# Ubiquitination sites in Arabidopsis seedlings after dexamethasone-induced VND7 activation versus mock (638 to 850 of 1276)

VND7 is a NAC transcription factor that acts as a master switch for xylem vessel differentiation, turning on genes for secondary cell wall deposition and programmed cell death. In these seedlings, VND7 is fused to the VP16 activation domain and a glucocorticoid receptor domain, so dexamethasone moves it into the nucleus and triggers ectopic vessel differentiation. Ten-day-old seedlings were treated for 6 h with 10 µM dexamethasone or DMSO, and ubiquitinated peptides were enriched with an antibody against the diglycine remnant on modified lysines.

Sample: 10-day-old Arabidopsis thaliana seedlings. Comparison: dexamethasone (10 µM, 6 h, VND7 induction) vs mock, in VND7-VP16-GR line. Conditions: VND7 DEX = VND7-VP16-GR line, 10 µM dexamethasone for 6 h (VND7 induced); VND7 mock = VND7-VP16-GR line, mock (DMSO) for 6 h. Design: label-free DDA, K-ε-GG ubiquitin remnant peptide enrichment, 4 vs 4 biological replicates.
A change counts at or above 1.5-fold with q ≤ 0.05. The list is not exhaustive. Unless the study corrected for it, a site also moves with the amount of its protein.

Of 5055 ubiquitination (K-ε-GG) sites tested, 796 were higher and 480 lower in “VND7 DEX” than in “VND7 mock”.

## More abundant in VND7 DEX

| gene | residue | accession | description | fold | same direction in |
| --- | --- | --- | --- | --- | --- |
| ATJ15 | K285 | Q9ZSY2 | Chaperone protein dnaJ 15 | 2.6x | 4/4 |
| RAN1 | K452 | Q9S7J8 | Copper-transporting ATPase RAN1 | 2.6x | 4/4 |
| SCL30 | K230 | Q8L3X8 | Serine/arginine-rich SC35-like splicing factor SCL30 | 2.6x | 4/4 |
| At4g32140 | K134 | AT4G32140 | EamA-like transporter family | 2.6x | 3/3 |
| NUCL1 | K279 | Q9FVQ1 | Nucleolin 1 | 2.6x | 4/4 |
| CBF5 | K159 | Q9LD90 | H/ACA ribonucleoprotein complex subunit 4 | 2.6x | 3/3 |
| RAN3 | K40 | Q8H156 | GTP-binding nuclear protein Ran-3 | 2.6x | 4/4 |
| BZIP25 | K110 | Q9M1G6 | Basic leucine zipper 25 | 2.6x | 4/4 |
| PCAP1 | K151 | Q96262 | Plasma membrane-associated cation-binding protein 1 | 2.6x | 4/4 |
| RPS12A | K79 | Q9S9P1 | Small ribosomal subunit protein eS12z | 2.6x | 4/4 |
| At3g59110 | K96 | AT3G59110 | Protein kinase superfamily protein | 2.6x | 3/3 |
| UGT85A1 | K199 | Q9SK82 | UDP-glycosyltransferase 85A1 | 2.6x | 4/4 |
| At5g64130 | K48 | AT5G64130 | cAMP-regulated phosphoprotein 19-related protein | 2.6x | 3/3 |
| At4g31480 | K706 | Q9SV21 | Coatomer subunit beta-1 | 2.6x | 4/4 |
| PVA22 | K313 | B9DHD7 | Vesicle-associated protein 2-2 | 2.6x | 4/4 |
| At1g51160 | K121 | AT1G51160 | SNARE-like superfamily protein | 2.6x | 4/4 |
| LECRK81 | K605 | Q9LFH9 | L-type lectin-domain containing receptor kinase VIII.1 | 2.6x | 4/4 |
| At4g38940 | K192 | Q9SVJ9 | F-box/kelch-repeat protein At4g38940 | 2.6x | 4/4 |
| RABA1D | K195 | Q9SN35 | Ras-related protein RABA1d | 2.6x | 3/3 |
| LUH | K85 | O48847 | Transcriptional corepressor LEUNIG_HOMOLOG | 2.6x | 4/4 |
| At4g13615 | K49 | AT4G13615 | At4g13612 | 2.5x | 4/4 |
| At1g51160 | K153 | AT1G51160 | SNARE-like superfamily protein | 2.5x | 2/2 |
| SFH6 | K365 | F4JVA6 | Phosphatidylinositol/phosphatidylcholine transfer protein SFH6 | 2.5x | 3/3 |
| NUCL1 | K318 | Q9FVQ1 | Nucleolin 1 | 2.5x | 2/2 |
| RDUF1 | K193 | Q9SNB6 | E3 ubiquitin-protein ligase RDUF1 | 2.5x | 4/4 |
| At5g05010 | K151 | Q93Y22 | Coatomer subunit delta | 2.5x | 4/4 |
| URGT2 | K347 | Q9LPU2 | UDP-rhamnose/UDP-galactose transporter 2 | 2.5x | 4/4 |
| ACLB-1 | K590 | Q9C522 | ATP-citrate synthase beta chain protein 1 | 2.5x | 4/4 |
| At5g04830 | K10 | AT5G04830 | Nuclear transport factor 2 (NTF2) family protein | 2.5x | 4/4 |
| PAT16 | K285 | Q93VV0 | Probable protein S-acyltransferase 16 | 2.5x | 3/3 |
| URGT2 | K330 | Q9LPU2 | UDP-rhamnose/UDP-galactose transporter 2 | 2.5x | 4/4 |
| HSP70-4 | K563 | Q9LHA8 | Heat shock 70 kDa protein 4 | 2.5x | 4/4 |
| At3g19950 | K206 | Q8LPN7 | E3 ubiquitin-protein ligase RING1-like | 2.5x | 2/2 |
| At4g12600 | K44 | AT4G12600 | Ribosomal protein L7Ae/L30e/S12e/Gadd45 family protein | 2.5x | 4/4 |
| At1g04850 | K182 | AT1G04850 | ubiquitin-associated (UBA)/TS-N domain-containing protein | 2.5x | 3/3 |
| AKR2A | K156 | Q9SAR5 | Ankyrin repeat domain-containing protein 2A | 2.5x | 4/4 |
| PIP2-8 | K3 | Q9ZVX8 | Probable aquaporin PIP2-8 | 2.5x | 4/4 |
| CYP72A15 | K219 | Q9LUC5 | Cytochrome P450 72A15 | 2.5x | 4/4 |
| At3g04470 | K196 | AT3G04470 | Ankyrin repeat family protein | 2.4x | 4/4 |
| TIF3A1 | K137 | Q9LD55 | Eukaryotic translation initiation factor 3 subunit A | 2.4x | 4/4 |
| At1g63110 | K174 | AT1G63110 | GPI transamidase subunit PIG-U | 2.4x | 3/3 |
| AP17 | K30 | Q84WL9 | AP-2 complex subunit sigma | 2.4x | 3/3 |
| UBC29 | K133 | Q9SLE4 | Ubiquitin-conjugating enzyme E2 29 | 2.4x | 2/2 |
| NBR1 | K702 | Q9SB64 | Protein NBR1 homolog | 2.4x | 4/4 |
| HDT3 | K123 | Q9LZR5 | Histone deacetylase HDT3 | 2.4x | 4/4 |
| SYP71 | K232 | Q9SF29 | Syntaxin-71 | 2.4x | 4/4 |
| CBR1 | K182 | Q9ZNT1 | NADH--cytochrome b5 reductase 1 | 2.4x | 4/4 |
| FIB2 | K126 | Q94AH9 | rRNA 2'-O-methyltransferase fibrillarin 2 | 2.4x | 2/2 |
| ACLA-1 | K256 | Q9SGY2 | ATP-citrate synthase alpha chain protein 1 | 2.4x | 4/4 |
| SAHH1 | K237 | O23255 | Adenosylhomocysteinase 1 | 2.4x | 3/3 |
| CXE18 | K219 | Q9LT10 | Probable carboxylesterase 18 | 2.4x | 3/3 |
| GRDP1 | K450 | Q9ZQ47 | Glycine-rich domain-containing protein 1 | 2.4x | 4/4 |
| NOI4 | K54 | O22633 | Protein NOI4 | 2.4x | 4/4 |
| UGD3 | K59 | Q9LF33 | UDP-glucose 6-dehydrogenase 3 | 2.4x | 4/4 |
| SUD1 | K625 | F4JKK0 | Probable E3 ubiquitin ligase SUD1 | 2.4x | 4/4 |
| PATL6 | K12 | Q9SCU1 | Patellin-6 | 2.3x | 4/4 |
| RAN3 | K102 | Q8H156 | GTP-binding nuclear protein Ran-3 | 2.3x | 4/4 |
| At2g32450 | K122 | Q8S8L9 | Uncharacterized TPR repeat-containing protein At2g32450 | 2.3x | 4/4 |
| UGD3 | K351 | Q9LF33 | UDP-glucose 6-dehydrogenase 3 | 2.3x | 4/4 |
| At1g03350 | K272 | AT1G03350 | BSD domain-containing protein | 2.3x | 3/3 |
| AKR2A | K17 | Q9SAR5 | Ankyrin repeat domain-containing protein 2A | 2.3x | 3/3 |
| RAN3 | K26 | Q8H156 | GTP-binding nuclear protein Ran-3 | 2.3x | 4/4 |
| AL2 | K232 | Q9SRM4 | PHD finger protein ALFIN-LIKE 2 | 2.3x | 2/2 |
| At5g06660 | K88 | AT5G06660 | Protein of unknown function DUF106, transmembrane | 2.3x | 3/3 |
| At1g15370 | K100 | AT1G15370 | SNARE-like superfamily protein | 2.3x | 3/3 |
| RGI4 | K1054 | F4K6B8 | Leucine-rich repeat receptor-like serine/threonine-protein kinase RGI4 | 2.3x | 4/4 |
| At1g56110 | K413 | AT1G56110 | homolog of nucleolar protein NOP56 | 2.3x | 4/4 |
| PIP2-7 | K3 | P93004 | Aquaporin PIP2-7 | 2.3x | 4/4 |
| AXS1 | K385 | Q9ZUY6 | UDP-D-apiose/UDP-D-xylose synthase 1 | 2.3x | 4/4 |
| CIP7 | K953 | O80386 | COP1-interacting protein 7 | 2.3x | 3/3 |
| MSSP1 | K479 | Q96290 | Monosaccharide-sensing protein 1 | 2.3x | 4/4 |

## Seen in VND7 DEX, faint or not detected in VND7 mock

| gene | site | protein id | name | replicates detected |
| --- | --- | --- | --- | --- |
| XCP1 | K283 | O65493 | Cysteine protease XCP1 | 4/4 |
| At5g61340 | K313 | AT5G61340 | unknown protein | 4/4 |
| At3g62160 | K74 | AT3G62160 | HXXXD-type acyl-transferase family protein | 4/4 |
| At1g63430 | K597 | C0LGH8 | Probable LRR receptor-like serine/threonine-protein kinase At1g63430 | 4/4 |
| IRX9 | K181 | Q9ZQC6 | Beta-1,4-xylosyltransferase IRX9 | 4/4 |
| HSP90-7 | K661 | Q9STX5 | Endoplasmin homolog | 4/4 |
| UGD3 | K192 | Q9LF33 | UDP-glucose 6-dehydrogenase 3 | 4/4 |
| PIP2-7 | K15 | P93004 | Aquaporin PIP2-7 | 4/4 |
| AAA1 | K43 | Q9SEX2 | Katanin p60 ATPase-containing subunit A1 | 4/4 |
| At1g55760 | K48 | Q680K8 | BTB/POZ domain-containing protein At1g55760 | 4/4 |
| ATJ3 | K260 | Q94AW8 | Chaperone protein dnaJ 3 | 4/4 |
| At5g61970 | K248 | AT5G61970 | signal recognition particle-related / SRP-related | 4/4 |
| IRX9 | K126 | Q9ZQC6 | Beta-1,4-xylosyltransferase IRX9 | 4/4 |
| ACLB-1 | K431 | Q9C522 | ATP-citrate synthase beta chain protein 1 | 4/4 |
| At5g44290 | K56 | AT5G44290 | Protein kinase superfamily protein | 4/4 |
| At5g12950 | K423 | AT5G12950 | Putative glycosyl hydrolase of unknown function (DUF1680) | 4/4 |
| At1g72800 | K186 | AT1G72800 | RNA-binding (RRM/RBD/RNP motifs) family protein | 4/4 |
| GUX2 | K345 | Q8GWW4 | UDP-glucuronate:xylan alpha-glucuronosyltransferase 2 | 4/4 |
| DMP2 | K3 and/or K6 | Q9LVF1 | Protein DMP2 | 4/4 |
| DTX27 | K334 | Q9FKQ1 | Protein DETOXIFICATION 27 | 4/4 |
| RWA3 | K502 | Q66GQ5 | Protein REDUCED WALL ACETYLATION 3 | 4/4 |
| SUS4 | K324 | Q9LXL5 | Sucrose synthase 4 | 4/4 |
| ICR2 | K509 | Q9ZQC5 | Interactor of constitutive active ROPs 2, chloroplastic | 4/4 |
| TIF3C1 | K837 | O49160 | Eukaryotic translation initiation factor 3 subunit C | 4/4 |
| AT3G03690.1 | K119 | AT3G03690.1 | Core-2/I-branching beta-1,6-N-acetylglucosaminyltransferase family protein | 4/4 |
| RWA1 | K225 | Q8L7C8 | Protein REDUCED WALL ACETYLATION 1 | 4/4 |
| CML13 | K135 | Q94AZ4 | Probable calcium-binding protein CML13 | 4/4 |
| At3g62160 | K318 | AT3G62160 | HXXXD-type acyl-transferase family protein | 4/4 |
| PSE1 | K228 | Q93V51 | Protein LEAD-SENSITIVE 1 | 4/4 |
| SFH9 | K213 | F4J7S8 | Phosphatidylinositol/phosphatidylcholine transfer protein SFH9 | 4/4 |
| SRP9 | K87 | Q9SMU7 | Signal recognition particle 9 kDa protein | 4/4 |
| At4g02100 | K38 | AT4G02100 | Heat shock protein DnaJ with tetratricopeptide repeat | 4/4 |
| At4g24330 | K195 | AT4G24330 | Protein of unknown function (DUF1682) | 4/4 |
| RWA4 | K131 | Q9FXG3 | Protein REDUCED WALL ACETYLATION 4 | 4/4 |
| KIN14N | K602 | P46875 | Kinesin-like protein KIN-14N | 4/4 |
| NBR1 | K200 | Q9SB64 | Protein NBR1 homolog | 4/4 |
| MED33A | K205 | Q9LUG9 | Mediator of RNA polymerase II transcription subunit 33A | 4/4 |
| At3g05900 | K570 | AT3G05900 | neurofilament protein-related | 4/4 |
| At5g19900 | K233 | AT5G19900 | PRLI-interacting factor, putative | 4/4 |
| DMC1 | K45 | Q39009 | Meiotic recombination protein DMC1 homolog | 4/4 |
| RTNLB21 | K226 | Q56X72 | Reticulon-like protein B21 | 4/4 |
| At4g13370 | K641 | AT4G13370 | Plant protein of unknown function (DUF936) | 4/4 |
| TBL33 | K87 | F4IH21 | Protein trichome birefringence-like 33 | 4/4 |
| TRP4 | K92 | Q9FFY9 | Telomere repeat-binding protein 4 | 4/4 |
| VHA-a1 | K391 | Q8RWZ7 | V-type proton ATPase subunit a1 | 4/4 |
| MIK1 | K980 | Q9M0G7 | MDIS1-interacting receptor like kinase 1 | 4/4 |
| MAN6 | K230 | Q9LZV3 | Mannan endo-1,4-beta-mannosidase 6 | 4/4 |
| KIN4A | K176 | Q8GS71 | Kinesin-like protein KIN-4A | 4/4 |
| PRR1 | K186 | Q9FVQ6 | Pinoresinol reductase 1 | 4/4 |
| HMT-1 | K275 | Q9SDL7 | Homocysteine S-methyltransferase 1 | 4/4 |
| At5g19900 | K412 | AT5G19900 | PRLI-interacting factor, putative | 4/4 |
| At4g13370 | K480 | AT4G13370 | Plant protein of unknown function (DUF936) | 4/4 |
| IAA4 | K52 | P33077 | Auxin-responsive protein IAA4 | 4/4 |
| At5g60720 | K257 | AT5G60720 | Protein of unknown function, DUF547 | 4/4 |
| At1g21830 | K112 | AT1G21830 | unknown protein | 4/4 |
| At1g09920 | K134 | AT1G09920 | TRAF-type zinc finger-related | 4/4 |
| At1g08370 | K6 | Q9SJF3 | mRNA-decapping enzyme-like protein | 4/4 |
| RPN7 | K128 | Q93Y35 | 26S proteasome non-ATPase regulatory subunit 6 homolog | 4/4 |
| CESA8 | K590 | Q8LPK5 | Cellulose synthase A catalytic subunit 8 [UDP-forming] | 4/4 |
| NCER1 | K253 | F4HQM3 | Neutral ceramidase 1 | 4/4 |
| PME8 | K360 | O23038 | Probable pectinesterase 8 | 4/4 |
| At5g13560 | K499 | AT5G13560 | unknown protein | 4/4 |
| GUX1 | K390 | Q9LSB1 | UDP-glucuronate:xylan alpha-glucuronosyltransferase 1 | 4/4 |
| MAN6 | K126 | Q9LZV3 | Mannan endo-1,4-beta-mannosidase 6 | 4/4 |
| ASK7 | K14 | Q9LSY0 | SKP1-like protein 7 | 4/4 |
| At5g14720 | K8 | AT5G14720 | Protein kinase superfamily protein | 4/4 |
| At1g10490 | K221 | Q9XIK4 | RNA cytidine acetyltransferase 1 | 4/4 |
| AIP2 | K205 | Q8RXD3 | E3 ubiquitin-protein ligase AIP2 | 4/4 |
| TOPP1 | K12 | P30366 | Serine/threonine-protein phosphatase PP1 isozyme 1 | 4/4 |
| VHA-F | K40 | Q9ZQX4 | V-type proton ATPase subunit F | 4/4 |
| At5g49900 | K14 | AT5G49900 | Beta-glucosidase, GBA2 type family protein | 4/4 |

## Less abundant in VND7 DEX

| gene name | site | protein id | protein | fold | same direction in |
| --- | --- | --- | --- | --- | --- |
| At5g45510 | K304 | Q8VZC7 | Probable disease resistance protein At5g45510 | 2x | 4/4 |
| SWEET12 | K232 | O82587 | Bidirectional sugar transporter SWEET12 | 2x | 4/4 |
| CICDH | K149 | Q9SRZ6 | Cytosolic isocitrate dehydrogenase [NADP] | 2x | 2/2 |
| BCA2 | K128 | P42737 | Beta carbonic anhydrase 2, chloroplastic | 2x | 3/3 |
| PDX11 | K85 | O80448 | Pyridoxal 5'-phosphate synthase subunit PDX1.1 | 2x | 2/2 |
| SWEET17 | K213 | Q84WN3 | Bidirectional sugar transporter SWEET17 | 2x | 4/4 |
| LTPG3 | K94 | Q9LE56 | Non-specific lipid transfer protein GPI-anchored 3 | 2x | 4/4 |
| ERD6 | K281 | O04036 | Sugar transporter ERD6 | 2x | 4/4 |
| DSP1 | K142 | Q9ZVN4 | Inositol diphosphatase DSP1 | 2x | 3/3 |
| GSTF8 | K163 | Q96266 | Glutathione S-transferase F8, chloroplastic | 2x | 3/3 |
| MS1 | K279 | O50008 | 5-methyltetrahydropteroyltriglutamate--homocysteine methyltransferase 1 | 2x | 4/4 |
| GAPC1 | K302 | P25858 | Glyceraldehyde-3-phosphate dehydrogenase GAPC1, cytosolic | 2x | 3/3 |
| MS1 | K36 | O50008 | 5-methyltetrahydropteroyltriglutamate--homocysteine methyltransferase 1 | 2x | 4/4 |
| At3g47160 | K11 | AT3G47160 | RING/U-box superfamily protein | 2x | 4/4 |
| CESA3 | K694 | Q941L0 | Cellulose synthase A catalytic subunit 3 [UDP-forming] | 2x | 2/2 |
| MDH1 | K105 | P93819 | Malate dehydrogenase 1, cytoplasmic | 2x | 4/4 |
| HSP90-2 | K327 | P55737 | Heat shock protein 90-2 | 2x | 3/3 |
| PURA1 | K220 | Q9SKZ1 | Transcription factor Pur-alpha 1 | 2x | 3/3 |
| OMT1 | K224 | Q9FK25 | Flavone 3'-O-methyltransferase 1 | 2x | 4/4 |
| At5g55530 | K340 | AT5G55530 | Calcium-dependent lipid-binding (CaLB domain) family protein | 2x | 4/4 |
| ANN1 | K169 | Q9SYT0 | Annexin D1 | 2x | 4/4 |
| SOT17 | K345 | Q9FZ80 | Cytosolic sulfotransferase 17 | 1.9x | 4/4 |
| RGS1 | K396 | Q8H1F2 | Regulator of G-protein signaling 1 | 1.9x | 4/4 |
| ECT3 | K62 | F4K1Z0 | YTH domain-containing protein ECT3 | 1.9x | 2/2 |
| HSL1 | K712 | Q9SGP2 | Receptor-like protein kinase HSL1 | 1.9x | 4/4 |
| ABCG34 | K297 | Q7PC87 | ABC transporter G family member 34 | 1.9x | 2/2 |
| FDH | K189 | Q570B4 | 3-ketoacyl-CoA synthase 10 | 1.9x | 4/4 |
| ADK2 | K321 | Q9LZG0 | Adenosine kinase 2 | 1.9x | 4/4 |
| CHS | K58 | P13114 | Chalcone synthase | 1.9x | 4/4 |
| CICDH | K321 | Q9SRZ6 | Cytosolic isocitrate dehydrogenase [NADP] | 1.9x | 4/4 |
| ABCG36 | K1110 | Q9XIE2 | ABC transporter G family member 36 | 1.9x | 4/4 |
| PAL1 | K555 | P35510 | Phenylalanine ammonia-lyase 1 | 1.9x | 4/4 |
| IGMT5 | K177 | Q9SRD4 | Indole glucosinolate O-methyltransferase 5 | 1.9x | 4/4 |
| ENO2 | K65 | P25696 | Bifunctional enolase 2/transcriptional activator | 1.9x | 4/4 |
| NET1B | K908 | F4JIF4 | Protein NETWORKED 1B | 1.9x | 4/4 |
| PAB8 | K318 | Q9FXA2 | Polyadenylate-binding protein 8 | 1.9x | 4/4 |
| GSTF10 | K210 | P42761 | Glutathione S-transferase F10 | 1.9x | 4/4 |
| At3g63260 | K208 | AT3G63260 | Protein kinase superfamily protein | 1.9x | 4/4 |
| GSTF9 | K87 | O80852 | Glutathione S-transferase F9 | 1.9x | 4/4 |
| CHC1 | K997 | Q0WNJ6 | Clathrin heavy chain 1 | 1.9x | 3/3 |
| D14 | K217 | Q9SQR3 | Strigolactone esterase D14 | 1.9x | 4/4 |
| NTF2B | K11 | Q9C7F5 | Nuclear transport factor 2B | 1.9x | 4/4 |
| CYFBP | K312 | Q9MA79 | Fructose-1,6-bisphosphatase, cytosolic | 1.9x | 4/4 |
| GH3.6 | K598 | Q9LSQ4 | Indole-3-acetic acid-amido synthetase GH3.6 | 1.9x | 3/3 |
| GLX2-2 | K82 | O24496 | Hydroxyacylglutathione hydrolase cytoplasmic | 1.9x | 3/3 |
| APX3 | K223 | Q42564 | L-ascorbate peroxidase 3 | 1.9x | 4/4 |
| BCA2 | K86 | P42737 | Beta carbonic anhydrase 2, chloroplastic | 1.9x | 4/4 |
| MUR1 | K356 | P93031 | GDP-mannose 4,6 dehydratase 2 | 1.9x | 4/4 |
| LACS4 | K260 | Q9T0A0 | Long chain acyl-CoA synthetase 4 | 1.9x | 3/3 |
| DPE2 | K13 | Q8RXD9 | 4-alpha-glucanotransferase DPE2 | 1.9x | 4/4 |
| VPS35B | K391 | F4I0P8 | Vacuolar protein sorting-associated protein 35B | 1.9x | 3/3 |
| GRXS17 | K137 | Q9ZPH2 | Monothiol glutaredoxin-S17 | 1.9x | 4/4 |
| NIT1 | K5 | P32961 | Nitrilase 1 | 1.9x | 4/4 |
| ALDH2C4 | K372 | Q56YU0 | Aldehyde dehydrogenase family 2 member C4 | 1.9x | 4/4 |
| RLK7 | K905 | F4I2N7 | Receptor-like protein kinase 7 | 1.9x | 4/4 |
| CLH1 | K130 | O22527 | Chlorophyllase-1 | 1.8x | 4/4 |
| GRF9 | K165 | Q96299 | 14-3-3-like protein GF14 mu | 1.8x | 4/4 |
| HSP90-2 | K481 | P55737 | Heat shock protein 90-2 | 1.8x | 4/4 |
| TMK3 | K637 | Q9SIT1 | Receptor-like kinase TMK3 | 1.8x | 3/3 |
| GRF9 | K199 | Q96299 | 14-3-3-like protein GF14 mu | 1.8x | 4/4 |
| FMT | K701 | F4J5S1 | Clustered mitochondria protein | 1.8x | 4/4 |
| AT1G70490.3 | K38 | AT1G70490.3 | Ras-related small GTP-binding family protein | 1.8x | 4/4 |
| ACT2 | K52 | Q96292 | Actin-2 | 1.8x | 2/2 |
| GAPC1 | K190 | P25858 | Glyceraldehyde-3-phosphate dehydrogenase GAPC1, cytosolic | 1.8x | 4/4 |
| SAHH1 | K7 | O23255 | Adenosylhomocysteinase 1 | 1.8x | 4/4 |
| SAM1 | K180 | P23686 | S-adenosylmethionine synthase 1 | 1.8x | 3/3 |
| TOR1 | K677 | Q9T041 | Microtubule-associated protein TORTIFOLIA1 | 1.8x | 3/3 |
| MOB1A | K105 | Q9FHI1 | MOB kinase activator-like 1A | 1.8x | 3/3 |
| MLP423 | K68 | Q93VR4 | MLP-like protein 423 | 1.8x | 4/4 |
| OBE2 | K272 | Q9LUB7 | Protein OBERON 2 | 1.8x | 4/4 |
| NUA | K516 | A4GSN8 | Nuclear-pore anchor | 1.8x | 4/4 |